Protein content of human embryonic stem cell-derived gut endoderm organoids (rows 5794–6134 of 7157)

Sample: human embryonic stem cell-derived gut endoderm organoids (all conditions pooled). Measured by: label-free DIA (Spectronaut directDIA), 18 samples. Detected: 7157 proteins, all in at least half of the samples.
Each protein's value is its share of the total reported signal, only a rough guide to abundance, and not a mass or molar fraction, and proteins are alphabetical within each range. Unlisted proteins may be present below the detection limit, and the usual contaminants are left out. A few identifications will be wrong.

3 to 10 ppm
  ABHD4 ((Lyso)-N-acylphosphatidylethanolamine lipase)
  ACTR1B (Beta-centractin)
  ACTR5 (Actin-related protein 5)
  ACYP1 (Acylphosphatase-1)
  AGAP1 (Arf-GAP with GTPase, ANK repeat and PH domain-containing protein 1)
  AHCYL1 (S-adenosylhomocysteine hydrolase-like protein 1)
  AKT1 (RAC-alpha serine/threonine-protein kinase)
  ALKBH7 (Alpha-ketoglutarate-dependent dioxygenase alkB homolog 7, mitochondrial)
  AMIGO3 (Amphoterin-induced protein 3)
  ANAPC16 (Anaphase-promoting complex subunit 16)
  ANKRD26 (Ankyrin repeat domain-containing protein 26)
  ANKZF1 (tRNA endonuclease ANKZF1)
  AP3S1 (AP-3 complex subunit sigma-1)
  ARHGAP29 (Rho GTPase-activating protein 29)
  ARHGEF12 (Rho guanine nucleotide exchange factor 12)
  ARHGEF39 (Rho guanine nucleotide exchange factor 39)
  ARL14EP (ARL14 effector protein)
  ARMCX4 (Armadillo repeat-containing X-linked protein 4)
  ASXL2 (Putative Polycomb group protein ASXL2)
  ATAT1 (Alpha-tubulin N-acetyltransferase 1)
  ATG12 (Ubiquitin-like protein ATG12)
  ATP7B (Isoform of P35670, P-type Cu(+) transporter)
  ATXN7 (Ataxin-7)
  AVL9 (Late secretory pathway protein AVL9 homolog)
  AXIN1 (Axin-1)
  B4GALT7 (Beta-1,4-galactosyltransferase 7)
  BCAR1 (Breast cancer anti-estrogen resistance protein 1)
  BCLAF3 (BCLAF1 and THRAP3 family member 3)
  BIRC5 (Isoform of O15392, Baculoviral IAP repeat-containing protein 5)
  BLTP3B (Bridge-like lipid transfer protein family member 3B)
  BRPF3 (Bromodomain and PHD finger-containing protein 3)
  BTD (Biotinidase)
  C6orf120 (UPF0669 protein C6orf120)
  CAAP1 (Caspase activity and apoptosis inhibitor 1)
  CACUL1 (CDK2-associated and cullin domain-containing protein 1)
  CADM2 (Cell adhesion molecule 2)
  CARNMT1 (Carnosine N-methyltransferase)
  CASTOR2 (Cytosolic arginine sensor for mTORC1 subunit 2)
  CBARP (Voltage-dependent calcium channel beta subunit-associated regulatory protein)
  CBFA2T2 (Protein CBFA2T2)
  CCNB2 (G2/mitotic-specific cyclin-B2)
  CD200 (OX-2 membrane glycoprotein)
  CD58 (Lymphocyte function-associated antigen 3)
  CD99 (CD99 antigen)
  CDK10 (Cyclin-dependent kinase 10)
  CDK2 (Cyclin-dependent kinase 2)
  CDKL5 (Cyclin-dependent kinase-like 5)
  CDKN2A (Cyclin-dependent kinase inhibitor 2A)
  CDKN2AIPNL (CDKN2AIP N-terminal-like protein)
  CDT1 (DNA replication factor Cdt1)
  CEP128 (Centrosomal protein of 128 kDa)
  CEP192 (Centrosomal protein of 192 kDa)
  CEP44 (Centrosomal protein of 44 kDa)
  CHST12 (Carbohydrate sulfotransferase 12)
  CHUK (Inhibitor of nuclear factor kappa-B kinase subunit alpha)
  CHURC1-FNTB (CHURC1-FNTB readthrough, Protein farnesyltransferase subunit beta)
  COQ8B (Atypical kinase COQ8B, mitochondrial)
  CPN1 (Carboxypeptidase N catalytic chain)
  CPPED1 (Serine/threonine-protein phosphatase CPPED1)
  CRIPT (Cysteine-rich PDZ-binding protein)
  CRLF1 (Cytokine receptor-like factor 1)
  CSPP1 (Centrosome and spindle pole-associated protein 1)
  CXXC5 (CXXC-type zinc finger protein 5)
  DAB1 (Disabled homolog 1)
  DCAF6 (DDB1- and CUL4-associated factor 6)
  DDR1 (Epithelial discoidin domain-containing receptor 1)
  DDX55 (ATP-dependent RNA helicase DDX55)
  DENND1A (DENN domain-containing protein 1A)
  DGKZ (Diacylglycerol kinase zeta)
  DIP2B (Disco-interacting protein 2 homolog B)
  DKK1 (Dickkopf-related protein 1)
  DNAJC16 (DnaJ homolog subfamily C member 16)
  DPCD (Protein DPCD)
  DPH7 (Diphthine methyltransferase)
  DPP9 (Dipeptidyl peptidase 9)
  DROSHA (Ribonuclease 3)
  DTL (Denticleless protein homolog)
  DTX2 (Probable E3 ubiquitin-protein ligase DTX2)
  DUSP11 (RNA/RNP complex-1-interacting phosphatase)
  DUSP6 (Dual specificity protein phosphatase 6)
  EEPD1 (Endonuclease/exonuclease/phosphatase family domain-containing protein 1)
  EHD3 (EH domain-containing protein 3)
  ERCC4 (DNA repair endonuclease XPF)
  FAM20B (Glycosaminoglycan xylosylkinase)
  FAM210A (Protein FAM210A)
  FAM222B (Protein FAM222B)
  FANCA (Fanconi anemia group A protein)
  FASTKD1 (FAST kinase domain-containing protein 1, mitochondrial)
  FAT1 (Protocadherin Fat 1)
  FBRSL1 (Isoform of Q9HCM7, Fibrosin-1-like protein)
  FGD1 (FYVE, RhoGEF and PH domain-containing protein 1)
  FHIP2B (FHF complex subunit HOOK-interacting protein 2B)
  FMNL3 (Formin-like protein 3)
  GEMIN8 (Gem-associated protein 8)
  GFM2 (Ribosome-releasing factor 2, mitochondrial)
  GMNN (Geminin)
  GNAQ (Guanine nucleotide-binding protein G(q) subunit alpha)
  GOLGA7 (Golgin subfamily A member 7)
  GOLM2 (Protein GOLM2)
  GON4L (GON-4-like protein)
  GPATCH2 (G patch domain-containing protein 2)
  GPBP1 (Vasculin)
  GPD1 (Glycerol-3-phosphate dehydrogenase [NAD(+)], cytoplasmic)
  GPRC5B (G-protein coupled receptor family C group 5 member B)
  GRAMD1A (Protein Aster-A)
  GRIK3 (Glutamate receptor ionotropic, kainate 3)
  GSDMD (Gasdermin-D)
  GTF2H2 (General transcription factor IIH subunit 2)
  GTPBP3 (5-taurinomethyluridine-[tRNA] synthase subunit GTPB3, mitochondrial)
  HDAC4 (Histone deacetylase 4)
  HERC1 (Probable E3 ubiquitin-protein ligase HERC1)
  HJURP (Holliday junction recognition protein)
  HMGN5 (High mobility group nucleosome-binding domain-containing protein 5)
  HYAL2 (Hyaluronidase-2)
  IFRD2 (Interferon-related developmental regulator 2)
  IFT88 (Intraflagellar transport protein 88 homolog)
  INAVA (Innate immunity activator protein)
  IQCB1 (IQ calmodulin-binding motif-containing protein 1)
  ITGA9 (Integrin alpha-9)
  ITIH5 (Inter-alpha-trypsin inhibitor heavy chain H5)
  KANSL1 (KAT8 regulatory NSL complex subunit 1)
  KAZN (Kazrin)
  KDM2A (Lysine-specific demethylase 2A)
  KDM2B (Lysine-specific demethylase 2B)
  KIF23 (Kinesin-like protein KIF23)
  KIF7 (Kinesin-like protein KIF7)
  KMT2A (Histone-lysine N-methyltransferase 2A)
  LAMTOR2 (Ragulator complex protein LAMTOR2)
  LARP7 (La-related protein 7)
  LDLR (Low-density lipoprotein receptor)
  LDOC1 (Protein LDOC1)
  LRIG3 (Leucine-rich repeats and immunoglobulin-like domains protein 3)
  MADD (MAP kinase-activating death domain protein)
  MAN1A1 (Mannosyl-oligosaccharide 1,2-alpha-mannosidase IA)
  MAN2A2 (Alpha-mannosidase 2x)
  MAN2C1 (Alpha-mannosidase 2C1)
  MAPK12 (Mitogen-activated protein kinase 12)
  MARK1 (Serine/threonine-protein kinase MARK1)
  MBP (Myelin basic protein)
  MECR (Enoyl-[acyl-carrier-protein] reductase, mitochondrial)
  MED24 (Mediator of RNA polymerase II transcription subunit 24)
  MED25 (Mediator of RNA polymerase II transcription subunit 25)
  MED29 (Mediator of RNA polymerase II transcription subunit 29)
  MFN2 (Mitofusin-2)
  MIIP (Migration and invasion-inhibitory protein)
  MLF1 (Myeloid leukemia factor 1)
  MLST8 (Target of rapamycin complex subunit LST8)
  MMP15 (Matrix metalloproteinase-15)
  MMS22L (Protein MMS22-like)
  MOB2 (MOB kinase activator 2)
  MON1B (Vacuolar fusion protein MON1 homolog B)
  MRPL20 (Large ribosomal subunit protein bL20m)
  MTBP (Mdm2-binding protein)
  MTG2 (Mitochondrial ribosome-associated GTPase 2)
  MTNAP1 (Mitochondrial nucleoid-associated protein 1)
  MTTP (Microsomal triglyceride transfer protein large subunit)
  MVK (Mevalonate kinase)
  MYO1E (Unconventional myosin-Ie)
  MYORG (Myogenesis-regulating glycosidase)
  NAA40 (N-alpha-acetyltransferase 40)
  NBEA (Neurobeachin)
  NCOA2 (Nuclear receptor coactivator 2)
  NDRG1 (Protein NDRG1)
  NDUFS4 (NADH dehydrogenase [ubiquinone] iron-sulfur protein 4, mitochondrial)
  NECTIN3 (Nectin-3)
  NFYA (Nuclear transcription factor Y subunit alpha)
  NMRAL1 (NmrA-like family domain-containing protein 1)
  NOL3 (Nucleolar protein 3)
  NPEPL1 (Probable aminopeptidase NPEPL1)
  NUDT22 (Uridine diphosphate glucose pyrophosphatase NUDT22)
  NUMBL (Numb-like protein)
  ODF2 (Outer dense fiber protein 2)
  ORC1 (Origin recognition complex subunit 1)
  OSBPL11 (Oxysterol-binding protein-related protein 11)
  OSBPL2 (Oxysterol-binding protein-related protein 2)
  OSCP1 (Protein OSCP1)
  OXLD1 (Oxidoreductase-like domain-containing protein 1)
  PALM (Paralemmin-1)
  PAPLN (Papilin)
  PARD6G (Partitioning defective 6 homolog gamma)
  PARP16 (Protein mono-ADP-ribosyltransferase PARP16)
  PCBD2 (Pterin-4-alpha-carbinolamine dehydratase 2)
  PCBP4 (Poly(rC)-binding protein 4)
  PCDH17 (Protocadherin-17)
  PCDH20 (Protocadherin-20)
  PCGF2 (Polycomb group RING finger protein 2)
  PCIF1 (mRNA (2'-O-methyladenosine-N(6)-)-methyltransferase)
  PDK3 ([Pyruvate dehydrogenase (acetyl-transferring)] kinase isozyme 3, mitochondrial)
  PDLIM2 (PDZ and LIM domain protein 2)
  PDZD8 (PDZ domain-containing protein 8)
  PECR (Peroxisomal trans-2-enoyl-CoA reductase)
  PEX10 (Peroxisome biogenesis factor 10)
  PFKFB3 (6-phosphofructo-2-kinase/fructose-2,6-bisphosphatase 3)
  PGAP1 (GPI inositol-deacylase)
  PGGHG (Protein-glucosylgalactosylhydroxylysine glucosidase)
  PHKB (Phosphorylase b kinase regulatory subunit beta)
  PHYH (Phytanoyl-CoA dioxygenase, peroxisomal)
  PI4KA (Phosphatidylinositol 4-kinase alpha)
  PIP4K2B (Phosphatidylinositol 5-phosphate 4-kinase type-2 beta)
  PKNOX2 (Homeobox protein PKNOX2)
  PLA2G4A (Cytosolic phospholipase A2)
  PLCD3 (1-phosphatidylinositol 4,5-bisphosphate phosphodiesterase delta-3)
  PLD1 (Phospholipase D1)
  PLEKHA8P1/PLEKHA8 (Putative protein PLEKHA9)
  PLEKHO1 (Pleckstrin homology domain-containing family O member 1)
  PMM1 (Phosphomannomutase 1)
  PNKD (Probable thioesterase PNKD)
  POLR3K (DNA-directed RNA polymerase III subunit RPC10)
  POMK (Protein O-mannose kinase)
  PPP3CC (Isoform of P48454, Serine/threonine-protein phosphatase)
  PRODH (Proline dehydrogenase 1, mitochondrial)
  PTAR1 (Protein prenyltransferase alpha subunit repeat-containing protein 1)
  PTPRJ (Receptor-type tyrosine-protein phosphatase eta)
  PTRH1 (Peptidyl-tRNA hydrolase)
  PXMP2 (Peroxisomal membrane protein 2)
  R3HCC1 (R3H and coiled-coil domain-containing protein 1)
  RAB11FIP1 (Rab11 family-interacting protein 1)
  RABEPK (Rab9 effector protein with kelch motifs)
  RAD17 (Cell cycle checkpoint protein RAD17)
  RAD51AP1 (RAD51-associated protein 1)
  RAD54L2 (Helicase ARIP4)
  RANBP9 (Ran-binding protein 9)
  RASA3 (Ras GTPase-activating protein 3)
  RCHY1 (RING finger and CHY zinc finger domain-containing protein 1)
  RFX5 (DNA-binding protein RFX5)
  RGMB (Repulsive guidance molecule B)
  RGS2 (Regulator of G-protein signaling 2)
  RIOK3 (Serine/threonine-protein kinase RIO3)
  RLF (Zinc finger protein Rlf)
  RMND5A (E3 ubiquitin-protein transferase RMND5A)
  RNF170 (E3 ubiquitin-protein ligase RNF170)
  RPS6KC1 (Ribosomal protein S6 kinase delta-1)
  RTN1 (Reticulon-1)
  RUSC1 (AP-4 complex accessory subunit RUSC1)
  SBF2 (Myotubularin-related protein 13)
  SCO1 (Protein SCO1 homolog, mitochondrial)
  SDK2 (Protein sidekick-2)
  SEMA4B (Semaphorin-4B)
  SERINC1 (Serine incorporator 1)
  SESN3 (Sestrin-3)
  SEZ6L (Seizure 6-like protein)
  SFT2D3 (Vesicle transport protein SFT2C)
  SKA2 (Spindle and kinetochore-associated protein 2)
  SLC12A6 (Solute carrier family 12 member 6)
  SLC25A46 (Mitochondrial outer membrane protein SLC25A46)
  SLC26A2 (Sulfate transporter)
  SLC26A6 (Solute carrier family 26 member 6)
  SLC27A6 (Long-chain fatty acid transport protein 6)
  SLC30A9 (Proton-coupled zinc antiporter SLC30A9, mitochondrial)
  SLC38A2 (Sodium-coupled neutral amino acid symporter 2)
  SLC38A7 (Sodium-coupled neutral amino acid transporter 7)
  SLC39A6 (Zinc transporter ZIP6)
  SLC7A1 (High affinity cationic amino acid transporter 1)
  SMPD1 (Sphingomyelin phosphodiesterase)
  SNAPC3 (snRNA-activating protein complex subunit 3)
  SNUPN (Snurportin-1)
  SNX13 (Sorting nexin-13)
  SOAT1 (Sterol O-acyltransferase 1)
  STYX (Serine/threonine/tyrosine-interacting protein)
  SYNJ1 (Synaptojanin-1)
  TAF1B (TATA box-binding protein-associated factor RNA polymerase I subunit B)
  TAF3 (Transcription initiation factor TFIID subunit 3)
  TAF5L (TAF5-like RNA polymerase II p300/CBP-associated factor-associated factor 65 kDa subunit 5L)
  TAF9B (Transcription initiation factor TFIID subunit 9B)
  TAOK1 (Serine/threonine-protein kinase TAO1)
  TARS3 (Threonine--tRNA ligase 2, cytoplasmic)
  TATDN3 (Deoxyribonuclease TATDN3)
  TCEAL8 (Transcription elongation factor A protein-like 8)
  TCF7L2 (Transcription factor 7-like 2)
  TEAD2 (Transcriptional enhancer factor TEF-4)
  TECPR2 (Tectonin beta-propeller repeat-containing protein 2)
  TEP1 (Telomerase protein component 1)
  TGFBR1 (TGF-beta receptor type-1)
  TIGD2 (Tigger transposable element-derived protein 2)
  TIPIN (TIMELESS-interacting protein)
  TMED8 (Protein TMED8)
  TMEFF1 (Tomoregulin-1)
  TMEM160 (Transmembrane protein 160)
  TMEM177 (Transmembrane protein 177)
  TMEM63B (Isoform of Q5T3F8, CSC1-like protein 2)
  TMLHE (Trimethyllysine dioxygenase, mitochondrial)
  TNFAIP8 (Tumor necrosis factor alpha-induced protein 8)
  TNFRSF10B (Tumor necrosis factor receptor superfamily member 10B)
  TNFRSF19 (Tumor necrosis factor receptor superfamily member 19)
  TPD52L1 (Tumor protein D53)
  TRMT2A (tRNA (uracil-5-)-methyltransferase homolog A)
  TRPA1 (Transient receptor potential cation channel subfamily A member 1)
  TSEN54 (tRNA-splicing endonuclease subunit Sen54)
  TTC12 (Tetratricopeptide repeat protein 12)
  TTC14 (Tetratricopeptide repeat protein 14)
  TTC31 (Tetratricopeptide repeat protein 31)
  TXNDC16 (Thioredoxin domain-containing protein 16)
  TXNL4A (Thioredoxin-like protein 4A)
  UBE2J1 (Ubiquitin-conjugating enzyme E2 J1)
  UBE2V2 (Isoform of Q15819, UBC core domain-containing protein)
  UBN1 (Ubinuclein-1)
  UBR7 (Putative E3 ubiquitin-protein ligase UBR7)
  UBXN4 (UBX domain-containing protein 4)
  UGGT2 (UDP-glucose:glycoprotein glucosyltransferase 2)
  UNK (RING finger protein unkempt homolog)
  USP1 (Ubiquitin carboxyl-terminal hydrolase 1)
  UST (Uronyl 2-sulfotransferase)
  UTP23 (rRNA-processing protein UTP23 homolog)
  VPS26B (Vacuolar protein sorting-associated protein 26B)
  VPS8 (Vacuolar protein sorting-associated protein 8 homolog)
  VRK3 (Serine/threonine-protein kinase VRK3)
  WBP4 (WW domain-binding protein 4)
  WDR45 (WD repeat domain phosphoinositide-interacting protein 4)
  WDR59 (GATOR2 complex protein WDR59)
  WDTC1 (WD and tetratricopeptide repeats protein 1)
  ZBTB1 (Zinc finger and BTB domain-containing protein 1)
  ZBTB16 (Zinc finger and BTB domain-containing protein 16)
  ZBTB7B (Zinc finger and BTB domain-containing protein 7B)
  ZCCHC9 (Zinc finger CCHC domain-containing protein 9)
  ZDHHC5 (Palmitoyltransferase ZDHHC5)
  ZFP36L1 (mRNA decay activator protein ZFP36L1)
  ZFP36L2 (mRNA decay activator protein ZFP36L2)
  ZFP37 (Zinc finger protein 37 homolog)
  ZFP91 (E3 ubiquitin-protein ligase ZFP91)
  ZFTRAF1 (Zinc finger TRAF-type-containing protein 1)
  ZHX1-C8orf76/C8orf76 (Zinc fingers and homeoboxes protein 1, isoform 2)
  ZKSCAN4 (Zinc finger protein with KRAB and SCAN domains 4)
  ZMYM1 (Zinc finger MYM-type protein 1)
  ZNF146 (Zinc finger protein OZF)
  ZNF286A (Zinc finger protein 286A)
  ZNF511 (Zinc finger protein 511)
  ZNF516 (Zinc finger protein 516)
  ZNF526 (Zinc finger protein 526)
  ZNF592 (Zinc finger protein 592)
  ZNF606 (Zinc finger protein 606)
  ZNF639 (Zinc finger protein 639)
  ZNF644 (Zinc finger protein 644)
  ZNF652 (Isoform of Q9Y2D9, Zinc finger protein 652)
  ZNF669 (Zinc finger protein 669)
  ZNF709 (Zinc finger protein 709)
  ZNF740 (Zinc finger protein 740)
  ZNF813 (Zinc finger protein 813)
  ZNF850 (Zinc finger protein 850)
  ZNF888 (Zinc finger protein 888)
  ZSCAN2 (Zinc finger and SCAN domain-containing protein 2)
  ZYG11B (Protein zyg-11 homolog B)